== Atp12a, Potassium-transporting ATPase alpha chain 2 in Rattus norvegicus ==

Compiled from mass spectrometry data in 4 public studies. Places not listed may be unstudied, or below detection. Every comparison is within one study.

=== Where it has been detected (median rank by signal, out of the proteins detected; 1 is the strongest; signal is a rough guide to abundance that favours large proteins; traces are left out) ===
trigeminal ganglion — #2100 of 4800 (1 study)
brain — #2400 of 5800 (2 studies, 2200 to 2500)

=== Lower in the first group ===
bile acid diet (1% w/w, 10 days) vs control diet [colonic epithelial cells isolated from male Wistar Munich rats]: 1.7-fold (n=5)